Lipids in Arabidopsis thaliana seedling shoots by positive-mode LC-MS with ion mobility

Above-ground tissue of 17-day-old Arabidopsis thaliana Col-0 seedlings grown on agar plates at 22 °C was harvested, two plants per sample, and extracted for total lipids. Reversed-phase LC coupled to a trapped ion mobility time-of-flight instrument was run in positive ion mode. This mode detects phosphatidylcholines, galactolipids and neutral glycerolipids such as di- and triacylglycerols well.

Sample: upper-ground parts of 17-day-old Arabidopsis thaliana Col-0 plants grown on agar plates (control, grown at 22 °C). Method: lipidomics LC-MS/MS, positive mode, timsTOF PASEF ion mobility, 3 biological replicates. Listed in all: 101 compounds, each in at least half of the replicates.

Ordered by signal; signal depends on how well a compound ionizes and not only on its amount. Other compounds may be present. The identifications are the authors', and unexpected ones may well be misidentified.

PC 18:2_18:3
PC 18:2_18:2
MGDG 16:3_18:3
PC 16:0_18:2
PC 16:0_18:3
PC 18:3_18:3
MGDG 18:3_18:3
PC 18:0_18:3
PC 16:0_18:1
PC 18:1_18:1
PE 16:0_18:2
DGDG 18:3_18:3
PC 34:2
PC 18:0_18:2
PC 36:4
PE 16:0_18:3
MGDG 16:2_18:3
PE 36:5
MGDG 16:1_18:3
PE 18:2_18:2
PC 34:3
PC 36:3
PE 34:2
PC 34:4
MGDG 18:2_18:3
DGDG 16:0_18:3
SQDG 16:0_18:3
PC 38:3
PG 16:1_18:3
PC 18:0_18:1
MGDG 16:0_18:2
PC 18:2_20:2
PE 18:3_18:3
MGDG 16:0_18:3
PE 36:2
DGDG 18:2_18:3
PC 16:3_18:3
SQDG 18:3_18:3
PC 18:2_16:3
MGDG 18:1_18:3
PC 38:5
DGDG 16:0_18:2
PE 34:3
PE 18:1_18:2
DGDG 16:3_18:3
PC 35:3
TG 18:2_18:3_18:3
PC 16:0_16:3
PC 34:1
PE 36:4
PC 32:1
MGDG 16:0_18:1
PC 36:2
PC 38:6
DG 16:0_18:2
PC 32:2
DG 16:0_18:3
DG 18:2_18:3
TG 18:2_18:2_18:3
LPC 18:2
DG 18:3_18:3
TG 18:3_18:3_18:3
HexCer 18:1;O3/24:0;O
TG 18:1_18:3_18:3
PE 34:1
DG 18:2_18:2
HexCer 18:1;O3/24:1;O
DGDG 16:2_18:3
PC 42:4
LPC 16:0
DGDG 18:1_18:3
AHexSIS 18:2
PE 40:2
SQDG 18:2_18:3
DGDG 18:0_18:3
DG 18:0_18:3
AHexSIS 16:0
PC 16:0_16:0
DGDG 16:0_18:1
MGDG 18:0_18:3
PC 38:2
PE 42:2
PE 42:3
DGDG 16:2_18:2
PE 34:4
DGDG 16:0_18:0
Phytosphingosine
Cer-AP t18:1/24:0+O
PE 32:3
DG 16:0_18:1
PE 39:0
DG 18:0_18:2
AHexSIS 18:3
TG 16:1_18:2_18:3
DGDG 18:0_18:2
LPC 18:0
LPC 18:1
AHexCAS 16:0
TG 16:3_18:3_18:3
AHexSIS 18:1
PC 32:6

Phosphatidylcholines with linoleic (18:2) and linolenic (18:3) acyl chains dominate, which partly reflects how readily PC ionizes in positive mode. The thylakoid galactolipid MGDG 16:3_18:3 also ranks high. Triacylglycerols built mostly from 18:3 and 18:2 chains, and acylated sterol glycosides (AHexSIS), appear at low intensity.